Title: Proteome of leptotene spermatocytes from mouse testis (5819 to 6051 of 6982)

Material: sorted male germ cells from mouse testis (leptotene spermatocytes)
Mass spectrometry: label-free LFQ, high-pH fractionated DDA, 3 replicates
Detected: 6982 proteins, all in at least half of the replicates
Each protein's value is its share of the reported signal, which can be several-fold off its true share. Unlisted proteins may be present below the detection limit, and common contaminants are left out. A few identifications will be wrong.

RPA-interacting protein (Rpain): 3.1 ppm; Growth factor receptor-bound protein 10 (Grb10): 3.1 ppm; N-acylglucosamine 2-epimerase (Renbp): 3.1 ppm; Sororin (Cdca5): 3.1 ppm; Acetyl-coenzyme A transporter 1 (Slc33a1): 3.1 ppm; 1-acylglycerol-3-phosphate O-acyltransferase ABHD5 (Abhd5): 3.1 ppm; Guanine nucleotide exchange factor for Rab-3A (Rab3il1): 3.1 ppm; Zinc finger protein castor homolog 1 (Casz1): 3.1 ppm; Protein diaphanous homolog 2 (Diaph2): 3.1 ppm; Probable E3 ubiquitin-protein ligase HECTD2 (Hectd2): 3.1 ppm; StAR-related lipid transfer protein 5 (Stard5): 3.1 ppm; Transmembrane protein 120A (Tmem120a): 3.1 ppm; NAD kinase (Nadk): 3.1 ppm; Unconventional myosin-XIX (Myo19): 3.1 ppm.
Intraflagellar transport protein 52 homolog (Ift52): 3 ppm; Ubiquitin-like protein 3 (Ubl3): 3 ppm, seen in 2 of 3; Thioredoxin-like protein 4B (Txnl4b): 3 ppm; Arrestin domain-containing protein 1 (Arrdc1): 3 ppm; GPI ethanolamine phosphate transferase 1 (Pign): 3 ppm; Monocarboxylate transporter 10 (Slc16a10): 3 ppm; Coiled-coil domain-containing protein 122 (Ccdc122): 3 ppm; Transmembrane protein 59 (Tmem59): 3 ppm; Receptor tyrosine-protein kinase erbB-4 (Erbb4): 3 ppm, seen in 2 of 3; R3H domain-containing protein 2 (R3hdm2): 3 ppm; Cyclin-T2 (Ccnt2): 3 ppm; Alpha-N-acetylgalactosaminidase (Naga): 3 ppm; Keratinocyte-associated transmembrane protein 2 (Kct2): 3 ppm, seen in 2 of 3; Peroxisomal targeting signal 2 receptor (Pex7): 3 ppm.
Protein CUSTOS (Custos): 3 ppm; Non-receptor tyrosine-protein kinase TYK2 (Tyk2): 3 ppm; Low density lipoprotein receptor adapter protein 1 (Ldlrap1): 3 ppm; Ankyrin repeat and BTB/POZ domain-containing protein 2 (Abtb2): 3 ppm; Phospholipid-transporting ATPase ABCA1 (Abca1): 3 ppm; Sperm equatorial segment protein 1 (Spesp1): 3 ppm; Transmembrane 7 superfamily member 3 (Tm7sf3): 3 ppm; Transmembrane prolyl 4-hydroxylase (P4htm): 3 ppm; AP-5 complex subunit mu-1 (Ap5m1): 3 ppm; Collagen alpha-1(XVIII) chain (Col18a1): 3 ppm; Fas-activated serine/threonine kinase (Fastk): 3 ppm; Transmembrane protein 177 (Tmem177): 3 ppm; Zinc finger protein 746 (Znf746): 3 ppm; StAR-related lipid transfer protein 3 (Stard3): 3 ppm.
5-formyltetrahydrofolate cyclo-ligase (Mthfs): 2.9 ppm; Tyrosine-protein kinase Fyn (Fyn): 2.9 ppm; Guanine nucleotide-binding protein G(s) subunit alpha isoforms XLas (Gnas): 2.9 ppm; Divergent protein kinase domain 1A (Dipk1a): 2.9 ppm; ABC-type oligopeptide transporter ABCB9 (Abcb9): 2.9 ppm; E3 ubiquitin-protein ligase Topors (Topors): 2.9 ppm; Sigma non-opioid intracellular receptor 1 (Sigmar1): 2.9 ppm; Transmembrane protein 70, mitochondrial (Tmem70): 2.9 ppm; Trichoplein keratin filament-binding protein (Tchp): 2.9 ppm; Methenyltetrahydrofolate synthase domain-containing protein (Mthfsd): 2.9 ppm, seen in 2 of 3; Transmembrane protein 192 (Tmem192): 2.9 ppm; (Lyso)-N-acylphosphatidylethanolamine lipase (Abhd4): 2.9 ppm; Matrilin-1 (Matn1): 2.9 ppm; Formylglycine-generating enzyme (Sumf1): 2.9 ppm.
Glycerol-3-phosphate dehydrogenase, mitochondrial (Gpd2): 2.9 ppm; Basement membrane-specific heparan sulfate proteoglycan core protein (Hspg2): 2.9 ppm; MAP3K12-binding inhibitory protein 1 (Mbip): 2.9 ppm; Kelch-like protein 7 (Klhl7): 2.9 ppm; ATP synthase subunit C lysine N-methyltransferase (Atpsckmt): 2.9 ppm; Sorting nexin-14 (Snx14): 2.9 ppm; Catenin delta-2 (Ctnnd2): 2.9 ppm; Lipoyl amidotransferase LIPT1, mitochondrial (Lipt1): 2.9 ppm; Large ribosomal subunit protein bL32m (Mrpl32): 2.9 ppm; PH domain leucine-rich repeat-containing protein phosphatase 2 (Phlpp2): 2.9 ppm; Transcription factor E2-alpha (Tcf3): 2.9 ppm; E3 ubiquitin-protein ligase CHFR (Chfr): 2.9 ppm; AFG2-interacting ribosome maturation factor (Airim): 2.9 ppm; Rhomboid domain-containing protein 2 (Rhbdd2): 2.9 ppm.
3 beta-hydroxysteroid dehydrogenase/Delta 5-->4-isomerase type 6 (Hsd3b6/Hsd3b3): 2.9 ppm; Non-histone chromosomal protein HMG-14 (Hmgn1): 2.9 ppm; TBC1 domain family member 7 (Tbc1d7): 2.8 ppm; Calcium/calmodulin-dependent protein kinase type 1 (Camk1): 2.8 ppm; Ribosyldihydronicotinamide dehydrogenase [quinone] (Nqo2): 2.8 ppm, seen in 2 of 3; Mesoderm induction early response protein 2 (Mier2): 2.8 ppm; 5-taurinomethyluridine-[tRNA] synthase subunit MTO1, mitochondrial (Mto1): 2.8 ppm; Guanine nucleotide-binding protein subunit beta-4 (Gnb4): 2.8 ppm; Actin-related protein T2 (Actrt2): 2.8 ppm, seen in 2 of 3; DNA repair-scaffolding protein (Spidr): 2.8 ppm; Annexin A1 (Anxa1): 2.8 ppm; Ubiquitin-like protein NEDD8 (Nedd8): 2.8 ppm; ATP-binding cassette sub-family C member 12 (Abcc12): 2.8 ppm; Beta-catenin-interacting protein 1 (Ctnnbip1): 2.8 ppm.
Ankyrin repeat domain-containing protein 46 (Ankrd46): 2.8 ppm; Winged helix repair factor 1 (Whr1): 2.8 ppm; Zinc finger protein 131 (Znf131): 2.8 ppm; AN1-type zinc finger protein 6 (Zfand6): 2.8 ppm; Kelch-like protein 11 (Klhl11): 2.8 ppm; Amyloid beta precursor like protein 2 (Aplp2): 2.8 ppm; Cytochrome c oxidase assembly protein COX20, mitochondrial (Cox20): 2.8 ppm, seen in 2 of 3; Zinc finger protein 24 (Znf24): 2.8 ppm; Exocyst complex component 6 (Exoc6): 2.8 ppm; Calcium/calmodulin-dependent protein kinase type II subunit delta (Camk2d): 2.8 ppm; Dedicator of cytokinesis protein 8 (Dock8): 2.8 ppm; Vasculin-like protein 1 (Gpbp1l1): 2.8 ppm; Nik-related protein kinase (Nrk): 2.8 ppm; TLE family member 5 (Tle5): 2.8 ppm.
WD repeat-containing protein 20 (Wdr20): 2.8 ppm; Signal transducer and activator of transcription 4 (Stat4): 2.8 ppm, seen in 2 of 3; Centrosomal protein of 126 kDa (Cep126): 2.8 ppm; MAP kinase-interacting serine/threonine-protein kinase 2 (Mknk2): 2.8 ppm; Ribosomal protein eL22-like 1 (Rpl22l1): 2.8 ppm; Serine/threonine-protein kinase ULK1 (Ulk1): 2.8 ppm; Calcium/calmodulin-dependent protein kinase kinase 2 (Camkk2): 2.8 ppm; Nucleotidyltransferase MB21D2 (Mb21d2): 2.8 ppm; N-acetylgalactosamine-6-sulfatase (Galns): 2.8 ppm; Ras-related GTP-binding protein A (Rraga/Rragb): 2.8 ppm; Ras-related protein Rap-2b (Rap2b): 2.8 ppm; Protein Shroom4 (Shroom4): 2.8 ppm; E3 ubiquitin-protein ligase TRAIP (Traip): 2.8 ppm; E3 ubiquitin-protein ligase CBL-B (Cblb): 2.8 ppm.
Sterile alpha motif domain-containing protein 1 (Samd1): 2.8 ppm; Heat shock protein beta-1 (Hspb1): 2.7 ppm; Tubulin epsilon chain (Tube1): 2.7 ppm; SH3 domain-binding protein 2 (Sh3bp2): 2.7 ppm; Zinc finger protein 106 (Znf106): 2.7 ppm, seen in 2 of 3; LIM domain-containing protein ajuba (Ajuba): 2.7 ppm; Pre-B-cell leukemia transcription factor 3 (Pbx3): 2.7 ppm; Pannexin-1 (Panx1): 2.7 ppm; Helicase-like transcription factor (Hltf): 2.7 ppm; Caveolae-associated protein 3 (Cavin3): 2.7 ppm; E3 ubiquitin-protein ligase RNF213 (Rnf213): 2.7 ppm; Cytochrome c oxidase assembly factor 6 homolog (Coa6): 2.7 ppm, seen in 2 of 3; Dedicator of cytokinesis protein 4 (Dock4): 2.7 ppm; SEC14-like protein 1 (Sec14l1): 2.7 ppm.
DNA polymerase subunit gamma-2 (Polg2): 2.7 ppm; Nectin-3 (Nectin3): 2.7 ppm; Leukocyte receptor cluster member 1 homolog (Leng1): 2.7 ppm; Large ribosomal subunit protein uL18m (Mrpl18): 2.7 ppm; Protein C1orf43 homolog (Q8R092): 2.7 ppm; Guanine nucleotide exchange factor DBS (Mcf2l): 2.7 ppm, seen in 2 of 3; Axonemal dynein light chain domain-containing protein 1 (Axdnd1): 2.7 ppm, seen in 2 of 3; AMMECR1-like protein (Ammecr1l): 2.7 ppm; Nidogen-1 (Nid1): 2.7 ppm; Polyamine-transporting ATPase 13A3 (Atp13a3): 2.7 ppm; SEC14 domain and spectrin repeat-containing protein 1 (Sestd1): 2.7 ppm; A-kinase anchor protein 7 isoform gamma (Akap7): 2.7 ppm; Codanin-1 (Cdan1): 2.6 ppm; Histone acetyltransferase KAT2A (Kat2a): 2.6 ppm.
Glutamate receptor ionotropic, delta-2 (Grid2): 2.6 ppm; Cardiolipin synthase (CMP-forming) (Crls1): 2.6 ppm; Collagen alpha-2(IV) chain (Col4a2): 2.6 ppm; F-box only protein 42 (Fbxo42): 2.6 ppm; Ribonuclease H1 (Rnaseh1): 2.6 ppm; Inositol polyphosphate 5-phosphatase K (Inpp5k): 2.6 ppm; Methylsterol monooxygenase 1 (Msmo1): 2.6 ppm; Membrane-associated phosphatidylinositol transfer protein 1 (Pitpnm1): 2.6 ppm; Bromo adjacent homology domain-containing 1 protein (Bahd1): 2.6 ppm; Ran-binding protein 6 (Ranbp6): 2.6 ppm; Large ribosomal subunit protein mL54 (Mrpl54): 2.6 ppm; Mitochondrial tRNA-specific 2-thiouridylase 1 (Trmu): 2.6 ppm; B-cell CLL/lymphoma 9-like protein (Bcl9l): 2.6 ppm; Na(+)/H(+) exchange regulatory cofactor NHE-RF1 (Nherf1): 2.6 ppm.
Cilia- and flagella-associated protein 58 (Cfap58): 2.6 ppm; Segment polarity protein dishevelled homolog DVL-3 (Dvl3): 2.6 ppm; Probable proline--tRNA ligase, mitochondrial (Pars2): 2.6 ppm; Cyclin-L1 (Ccnl1): 2.6 ppm; DnaJ homolog subfamily B member 2 (Dnajb2): 2.6 ppm, seen in 2 of 3; UPF0538 protein C2orf76 homolog (Q9CRW3): 2.6 ppm; Serine/threonine-protein phosphatase 6 regulatory subunit 2 (Ppp6r2): 2.6 ppm; Ras association domain-containing protein 7 (Rassf7): 2.6 ppm; Pleckstrin homology-like domain family B member 1 (Phldb1): 2.6 ppm; Transforming acidic coiled-coil-containing protein 1 (Tacc1): 2.6 ppm; Ras-related protein Rab-36 (Rab36): 2.6 ppm; Choline transporter-like protein 2 (Slc44a2): 2.6 ppm; Multiple myeloma tumor-associated protein 2 homolog (Mmtag2): 2.6 ppm; Protein Hook homolog 2 (Hook2): 2.6 ppm.
Forkhead box protein M1 (Foxm1): 2.6 ppm; Protein-S-isoprenylcysteine O-methyltransferase (Icmt): 2.6 ppm; Methylenetetrahydrofolate reductase (NADPH) (Mthfr): 2.5 ppm; Peroxisomal membrane protein 11A (Pex11a): 2.5 ppm; PDZ domain-containing protein 8 (Pdzd8): 2.5 ppm; Forkhead box protein K2 (Foxk2): 2.5 ppm; BAR/IMD domain-containing adapter protein 2-like 1 (Baiap2l1): 2.5 ppm; Kelch-like protein 8 (Klhl8): 2.5 ppm; Ligand-dependent nuclear receptor-interacting factor 1 (Lrif1): 2.5 ppm; Protein sidekick-1 (Sdk1): 2.5 ppm; Neuronal pentraxin-2 (Nptx2): 2.5 ppm; Caspase-9 (Casp9): 2.5 ppm; Protein NATD1 (Natd1): 2.5 ppm; Protein tyrosine phosphatase type IVA 1 (Ptp4a1): 2.5 ppm.
CDC42 small effector protein 2 (Cdc42se2): 2.5 ppm; Small ribosomal subunit protein bS18m (Mrps18c): 2.5 ppm; TNFAIP3-interacting protein 2 (Tnip2): 2.5 ppm; Methylcrotonoyl-CoA carboxylase beta chain, mitochondrial (Mccc2): 2.5 ppm; DnaJ homolog subfamily B member 4 (Dnajb4): 2.5 ppm; RNA polymerase II elongation factor ELL2 (Ell2): 2.5 ppm; Probable phospholipid-transporting ATPase IIB (Atp9b): 2.5 ppm; Rho guanine nucleotide exchange factor 18 (Arhgef18): 2.5 ppm, seen in 2 of 3; Pyroglutamyl-peptidase 1 (Pgpep1): 2.5 ppm; WD repeat, SAM and U-box domain-containing protein 1 (Wdsub1): 2.5 ppm; N(6)-adenine-specific methyltransferase METTL4 (Mettl4): 2.5 ppm; N-acetylgalactosamine kinase (Galk2): 2.5 ppm; Glutathione S-transferase A3 (Gsta3): 2.5 ppm; Microtubule-associated protein 1A (Map1a): 2.5 ppm.
Transcription factor RFX3 (Rfx3): 2.5 ppm; Na(+)/H(+) exchange regulatory cofactor NHE-RF2 (Nherf2): 2.4 ppm; Mitogen-activated protein kinase kinase kinase 1 (Map3k1): 2.4 ppm; Dual specificity protein phosphatase 3 (Dusp3): 2.4 ppm; Dipeptidyl peptidase 9 (Dpp9): 2.4 ppm; Iron-sulfur cluster transfer protein NUBPL (Nubpl): 2.4 ppm; ZZ-type zinc finger-containing protein 3 (Zzz3): 2.4 ppm; Leucine-rich repeat- and IQ domain-containing protein 1 (Lrriq1): 2.4 ppm; 5'-nucleotidase domain-containing protein 3 (Nt5dc3): 2.4 ppm; tRNA N(3)-cytidine methyltransferase METTL6 (Mettl6): 2.4 ppm; F-box/LRR-repeat protein 12 (Fbxl12): 2.4 ppm; Protein FAM76A (Fam76a): 2.4 ppm; 5'-AMP-activated protein kinase subunit beta-1 (Prkab1): 2.4 ppm; tRNA dimethylallyltransferase (Trit1): 2.4 ppm.
Sialate O-acetylesterase (Siae): 2.4 ppm; Phosphatidylinositol 3-kinase regulatory subunit gamma (Pik3r3): 2.4 ppm; Fibrillin-1 (Fbn1): 2.4 ppm; N-acetyltransferase ESCO1 (Esco1): 2.4 ppm; Protein SPT2 homolog (Spty2d1): 2.4 ppm; Proline dehydrogenase 1, mitochondrial (Prodh): 2.4 ppm; Protein FAM204A (Fam204a): 2.4 ppm; Integrin beta-1-binding protein 1 (Itgb1bp1): 2.4 ppm; Postacrosomal sheath WW domain-binding protein (Wbp2nl): 2.4 ppm; Nicolin-1 (Nicn1): 2.4 ppm; DNA repair protein REV1 (Rev1): 2.4 ppm; INO80 complex subunit B (Ino80b): 2.4 ppm; ER degradation-enhancing alpha-mannosidase-like protein 2 (Edem2): 2.4 ppm; Immunoglobulin-binding protein 1b (Igbp1b): 2.4 ppm.
Protein O-mannosyl-transferase TMEM260 (Tmem260): 2.4 ppm; Fanconi anemia core complex-associated protein 100 (Faap100): 2.4 ppm; Required for meiotic nuclear division protein 1 homolog (Rmnd1): 2.4 ppm; Eukaryotic translation initiation factor 2-alpha kinase 3 (Eif2ak3): 2.4 ppm; Septin-1 (Septin1): 2.4 ppm; Formin-like protein 2 (Fmnl2): 2.4 ppm; Sphingolipid delta(4)-desaturase DES1 (Degs1): 2.4 ppm; Large ribosomal subunit protein mL52 (Mrpl52): 2.4 ppm; Proto-oncogene tyrosine-protein kinase receptor Ret (Ret): 2.4 ppm.